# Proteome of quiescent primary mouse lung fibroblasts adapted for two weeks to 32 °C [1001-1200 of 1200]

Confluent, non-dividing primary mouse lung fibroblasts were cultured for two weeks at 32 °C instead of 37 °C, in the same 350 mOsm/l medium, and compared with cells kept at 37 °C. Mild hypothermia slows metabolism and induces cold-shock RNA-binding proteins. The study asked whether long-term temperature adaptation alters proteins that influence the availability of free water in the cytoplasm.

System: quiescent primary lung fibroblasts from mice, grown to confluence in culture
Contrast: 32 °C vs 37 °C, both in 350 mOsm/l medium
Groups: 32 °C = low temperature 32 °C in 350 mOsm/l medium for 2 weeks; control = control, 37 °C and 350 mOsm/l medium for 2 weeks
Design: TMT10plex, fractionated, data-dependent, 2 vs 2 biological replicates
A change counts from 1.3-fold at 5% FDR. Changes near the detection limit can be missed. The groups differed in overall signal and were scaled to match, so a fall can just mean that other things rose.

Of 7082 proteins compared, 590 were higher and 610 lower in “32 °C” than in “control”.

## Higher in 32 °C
Sugct (Succinyl-CoA:glutarate CoA-transferase): 1.3-fold; Fth1 (Ferritin heavy chain): 1.3-fold; Gab2 (GRB2-associated-binding protein 2): 1.3-fold; Tfeb (Transcription factor EB): 1.3-fold; Susd2 (Sushi domain-containing protein 2): 1.3-fold; Plin2 (Perilipin-2): 1.3-fold; Arfgap1 (ADP-ribosylation factor GTPase-activating protein 1): 1.3-fold; Mgll (Monoglyceride lipase): 1.3-fold; Lrba (Lipopolysaccharide-responsive and beige-like anchor protein): 1.3-fold; Mcts2 (Malignant T-cell-amplified sequence 2): 1.3-fold; Evi5l (Ecotropic viral integration site 5 like): 1.3-fold; Ppfibp1 (Liprin-beta-1): 1.3-fold; Ptpn9 (Tyrosine-protein phosphatase non-receptor type 9): 1.3-fold; Naglu (Alpha-N-acetylglucosaminidase): 1.3-fold; Acsf2 (Medium-chain acyl-CoA ligase ACSF2, mitochondrial): 1.3-fold; Acot11 (Acyl-coenzyme A thioesterase 11): 1.3-fold; Cd276 (CD276 antigen): 1.3-fold; Erc1 (ELKS/Rab6-interacting/CAST family member 1): 1.3-fold; Tdrkh (Tudor and KH domain-containing protein): 1.3-fold; Gtf2h4 (General transcription factor IIH subunit 4): 1.3-fold; Dhx35 (Probable ATP-dependent RNA helicase DHX35): 1.3-fold; Pacsin2 (Protein kinase C and casein kinase substrate in neurons protein 2): 1.3-fold; Ciao2b (Cytosolic iron-sulfur assembly component 2B): 1.3-fold; S100g (Protein S100-G): 1.3-fold; Ndufb2 (NADH dehydrogenase [ubiquinone] 1 beta subcomplex subunit 2, mitochondrial): 1.3-fold; Snx6 (Sorting nexin-6): 1.3-fold; Hps6 (BLOC-2 complex member HPS6): 1.3-fold; Cercam (Inactive glycosyltransferase 25 family member 3): 1.3-fold.
Mapkapk2 (MAP kinase-activated protein kinase 2): 1.3-fold; Fkbp10 (Peptidyl-prolyl cis-trans isomerase FKBP10): 1.3-fold; Tgfb1i1 (Transforming growth factor beta-1-induced transcript 1 protein): 1.3-fold; Ppp2r2d (Serine/threonine-protein phosphatase 2A 55 kDa regulatory subunit B delta isoform): 1.3-fold; Cacnb3 (Voltage-dependent L-type calcium channel subunit beta-3): 1.3-fold; Hebp1 (Heme-binding protein 1): 1.3-fold; Arhgef1 (Rho guanine nucleotide exchange factor 1): 1.3-fold; Plec (Plectin): 1.3-fold; Optn (Optineurin): 1.3-fold; Gcc1 (GRIP and coiled-coil domain-containing protein 1): 1.3-fold; Rftn1 (Raftlin): 1.3-fold; Ldlrap1 (Low density lipoprotein receptor adapter protein 1): 1.3-fold; Baz2a (Bromodomain adjacent to zinc finger domain protein 2A): 1.3-fold; Rassf5 (Ras association domain-containing protein 5): 1.3-fold; Ovca2 (Esterase OVCA2): 1.3-fold; Fah (Fumarylacetoacetase): 1.3-fold; Camkk2 (Calcium/calmodulin-dependent protein kinase kinase 2): 1.3-fold; Spg11 (Spatacsin): 1.3-fold; Uvrag (UV radiation resistance-associated protein): 1.3-fold; Plce1 (1-phosphatidylinositol 4,5-bisphosphate phosphodiesterase epsilon-1): 1.3-fold; Nudt19 (Acyl-coenzyme A diphosphatase NUDT19): 1.3-fold; Pdpr (Pyruvate dehydrogenase phosphatase regulatory subunit, mitochondrial): 1.3-fold; Mthfr (Methylenetetrahydrofolate reductase (NADPH)): 1.3-fold; Pgam5 (Serine/threonine-protein phosphatase PGAM5, mitochondrial): 1.3-fold; Nedd4 (E3 ubiquitin-protein ligase NEDD4): 1.3-fold; S100a16 (Protein S100-A16): 1.3-fold; Pus10 (tRNA pseudouridine synthase Pus10): 1.3-fold; Osbpl7 (Oxysterol-binding protein): 1.3-fold.
Pggt1b (Geranylgeranyl transferase type-1 subunit beta): 1.3-fold; Ndufa10 (NADH dehydrogenase [ubiquinone] 1 alpha subcomplex subunit 10, mitochondrial): 1.3-fold; Fabp3 (Fatty acid-binding protein, heart): 1.3-fold; Ptges2 (Prostaglandin E synthase 2): 1.3-fold; Txlna (Alpha-taxilin): 1.3-fold; Oga (Protein O-GlcNAcase): 1.3-fold; Efcab7 (EF-hand calcium-binding domain-containing protein 7): 1.3-fold; Coa3 (Cytochrome c oxidase assembly factor 3 homolog, mitochondrial): 1.3-fold; Gpcpd1 (Glycerophosphocholine phosphodiesterase GPCPD1): 1.3-fold; Irak4 (Interleukin-1 receptor-associated kinase 4): 1.3-fold; Pld2 (Phospholipase D2): 1.3-fold; Ltn1 (E3 ubiquitin-protein ligase listerin): 1.3-fold; Limch1 (LIM and calponin homology domains-containing protein 1): 1.3-fold; Inpp4a (Inositol polyphosphate-4-phosphatase type I A): 1.3-fold; Uchl5 (Ubiquitin carboxyl-terminal hydrolase isozyme L5): 1.3-fold; Grk2 (Beta-adrenergic receptor kinase 1): 1.3-fold; Rtl8b (CAAX box 1 homolog A (Human)): 1.3-fold; Hnrnpul1 (Heterogeneous nuclear ribonucleoprotein U-like protein 1): 1.3-fold; Mapk12 (Mitogen-activated protein kinase 12): 1.3-fold; Prcp (Lysosomal Pro-X carboxypeptidase): 1.3-fold; S100a10 (Protein S100-A10): 1.3-fold; Fhip1a (FHF complex subunit HOOK-interacting protein 1A): 1.3-fold; Eif2b1 (Translation initiation factor eIF2B subunit alpha): 1.3-fold; Coro7 (Coronin-7): 1.3-fold; Lsp1 (Lymphocyte-specific protein 1): 1.3-fold; Dcaf8 (DDB1- and CUL4-associated factor 8): 1.3-fold; Mnat1 (CDK-activating kinase assembly factor MAT1): 1.3-fold; Pi4k2a (Phosphatidylinositol 4-kinase type 2-alpha): 1.3-fold.
Gga2 (ADP-ribosylation factor-binding protein GGA2): 1.3-fold; Cdk7 (Cyclin-dependent kinase 7): 1.3-fold; Nme4 (Nucleoside diphosphate kinase, mitochondrial): 1.3-fold; Fam98c (Family with sequence similarity 98, member C): 1.3-fold; Hadha (Trifunctional enzyme subunit alpha, mitochondrial): 1.3-fold; Myh10 (Myosin-10): 1.3-fold.

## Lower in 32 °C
Tsr3 (18S rRNA aminocarboxypropyltransferase): 1.3-fold; F3 (Tissue factor): 1.3-fold; Scrn3 (Secernin-3): 1.3-fold; Srsf4 (Serine/arginine-rich splicing factor 4): 1.3-fold; Srek1 (Splicing regulatory glutamine/lysine-rich protein 1): 1.3-fold; Nudcd1 (NudC domain-containing protein 1): 1.3-fold; Luc7l (Putative RNA-binding protein Luc7-like 1): 1.3-fold; Rcn2 (Reticulocalbin-2): 1.3-fold; Esd (S-formylglutathione hydrolase): 1.3-fold; Bnip3l (BCL2/adenovirus E1B 19 kDa protein-interacting protein 3-like): 1.3-fold; Fkbp14 (Peptidyl-prolyl cis-trans isomerase FKBP14): 1.3-fold; Tor1aip2 (Torsin-1A-interacting protein 2): 1.3-fold; Iba57 (Iron-sulfur cluster assembly factor IBA57, mitochondrial): 1.3-fold; Tpx2 (Targeting protein for Xklp2): 1.3-fold; Ubap2 (Ubiquitin-associated protein 2): 1.3-fold; Eno1 (Alpha-enolase): 1.3-fold; Rnf114 (E3 ubiquitin-protein ligase RNF114): 1.3-fold; Rcc2 (Protein RCC2): 1.3-fold; Arid4b (AT-rich interactive domain-containing protein 4B): 1.3-fold; Q5EBG8 (Uncharacterized protein C1orf50 homolog): 1.3-fold; Bicd1 (Protein bicaudal D homolog 1): 1.3-fold; Anxa3 (Annexin A3): 1.3-fold; Abt1 (Activator of basal transcription 1): 1.3-fold; Phf1 (PHD finger protein 1): 1.3-fold; Hibadh (3-hydroxyisobutyrate dehydrogenase, mitochondrial): 1.3-fold; Pcbd2 (Pterin-4-alpha-carbinolamine dehydratase 2): 1.3-fold; Ercc6l (DNA excision repair protein ERCC-6-like): 1.3-fold; Casp12 (Caspase-12): 1.3-fold; Gapdh (Glyceraldehyde-3-phosphate dehydrogenase): 1.3-fold; Me1 (NADP-dependent malic enzyme): 1.3-fold.
Fam162a (Protein FAM162A): 1.3-fold; Dcp2 (m7GpppN-mRNA hydrolase): 1.3-fold; Oxct1 (Succinyl-CoA:3-ketoacid coenzyme A transferase 1, mitochondrial): 1.3-fold; Fubp1 (Far upstream element-binding protein 1): 1.3-fold; Hsp90aa1 (Heat shock protein HSP 90-alpha): 1.3-fold; Gnas (Guanine nucleotide-binding protein G(s) subunit alpha isoforms short): 1.3-fold; Rbm8a (RNA-binding protein 8A): 1.3-fold; Dcxr (L-xylulose reductase): 1.3-fold; Snrpc (U1 small nuclear ribonucleoprotein C): 1.3-fold; Arrb1 (Beta-arrestin-1): 1.3-fold; Hax1 (HCLS1-associated protein X-1): 1.3-fold; Smchd1 (Structural maintenance of chromosomes flexible hinge domain-containing protein 1): 1.3-fold; Cept1 (Choline/ethanolaminephosphotransferase 1): 1.3-fold; Npepps (Puromycin-sensitive aminopeptidase): 1.3-fold; Nisch (Nischarin): 1.3-fold; Tars2 (Threonine--tRNA ligase, mitochondrial): 1.3-fold; Rsbn1 (Lysine-specific demethylase 9): 1.3-fold; Rps19 (Small ribosomal subunit protein eS19): 1.3-fold; Gfer (FAD-linked sulfhydryl oxidase ALR): 1.3-fold; Lpin1 (Phosphatidate phosphatase LPIN1): 1.3-fold; Sdcbp (Syntenin-1): 1.3-fold; Wrnip1 (ATPase WRNIP1): 1.3-fold; Cad (Multifunctional protein CAD): 1.3-fold; Rpap2 (Putative RNA polymerase II subunit B1 CTD phosphatase Rpap2): 1.3-fold; Lrch1 (Leucine-rich repeat and calponin homology domain-containing protein 1): 1.3-fold; Nfyc (Nuclear transcription factor Y subunit gamma): 1.3-fold; Ndufaf2 (NADH dehydrogenase [ubiquinone] 1 alpha subcomplex assembly factor 2): 1.3-fold; Abcd4 (Lysosomal cobalamin transporter ABCD4): 1.3-fold; Cmbl (Carboxymethylenebutenolidase homolog): 1.3-fold; Lama5 (Laminin subunit alpha-5): 1.3-fold.
Mcrip2 (MAPK regulated corepressor interacting protein 2): 1.3-fold; Pttg1ip (Pituitary tumor-transforming gene 1 protein-interacting protein): 1.3-fold; Ppif (Peptidyl-prolyl cis-trans isomerase F, mitochondrial): 1.3-fold; Mrpl27 (Large ribosomal subunit protein bL27m): 1.3-fold; Pnpla8 (Calcium-independent phospholipase A2-gamma): 1.3-fold; Slc7a6os (Probable RNA polymerase II nuclear localization protein SLC7A6OS): 1.3-fold; Gpx4 (Phospholipid hydroperoxide glutathione peroxidase GPX4): 1.3-fold; Pltp (Phospholipid transfer protein): 1.3-fold; Sp3 (Transcription factor Sp3): 1.3-fold; Gpat4 (Glycerol-3-phosphate acyltransferase 4): 1.3-fold; Pros1 (Vitamin K-dependent protein S): 1.3-fold; Lmtk2 (Serine/threonine-protein kinase LMTK2): 1.3-fold; Dcaf11 (DDB1- and CUL4-associated factor 11): 1.3-fold; Pbk (Lymphokine-activated killer T-cell-originated protein kinase): 1.3-fold; Mthfd2l (Bifunctional methylenetetrahydrofolate dehydrogenase/cyclohydrolase 2, mitochondrial): 1.3-fold; Ncapg (Non-SMC condensin I complex, subunit G): 1.3-fold; Brd2 (Bromodomain-containing protein 2): 1.3-fold; Ccdc9b (Coiled-coil domain-containing protein 9B): 1.3-fold; Nudcd3 (NudC domain-containing protein 3): 1.3-fold; Raet1e (Retinoic acid early-inducible protein 1-epsilon): 1.3-fold; Sh3d21 (SH3 domain-containing protein 21): 1.3-fold; Cnn1 (Calponin-1): 1.3-fold; Hbp1 (HMG box-containing protein 1): 1.3-fold; Rbm39 (RNA-binding protein 39): 1.3-fold; Serbp1 (SERPINE1 mRNA-binding protein 1): 1.3-fold; Znf706 (Zinc finger protein 706): 1.3-fold; Poglut1 (Protein O-glucosyltransferase 1): 1.3-fold; Atic (Bifunctional purine biosynthesis protein ATIC): 1.3-fold; Trip13 (Pachytene checkpoint protein 2 homolog): 1.3-fold; Slc39a6 (Zinc transporter ZIP6): 1.3-fold.
Bax (Apoptosis regulator BAX): 1.3-fold; Icam1 (Intercellular adhesion molecule 1): 1.3-fold; Ncl (Nucleolin): 1.3-fold; Adamts3 (ADAM metallopeptidase with thrombospondin type 1 motif 3): 1.3-fold; Igtp (Immunity-related GTPase family M protein 3): 1.3-fold; Safb2 (Scaffold attachment factor B2): 1.3-fold; Psrc1 (Proline/serine-rich coiled-coil protein 1): 1.3-fold; Glyr1 (Cytokine-like nuclear factor N-PAC): 1.3-fold; Mix23 (Protein MIX23): 1.3-fold; Stxbp4 (Syntaxin-binding protein 4): 1.3-fold; Dhdh (Trans-1,2-dihydrobenzene-1,2-diol dehydrogenase): 1.3-fold; Sqstm1 (Sequestosome-1): 1.3-fold; Rprd1a (Regulation of nuclear pre-mRNA domain-containing protein 1A): 1.3-fold; Lrrc57 (Leucine-rich repeat-containing protein 57): 1.3-fold; Tpp1 (Tripeptidyl-peptidase 1): 1.3-fold; Cetn3 (Centrin-3): 1.3-fold; Tmed5 (Transmembrane emp24 domain-containing protein 5): 1.3-fold; Sec24a (Protein transport protein Sec24A): 1.3-fold; Fnbp4 (Formin-binding protein 4): 1.3-fold; H4c1 (Histone H4): 1.3-fold.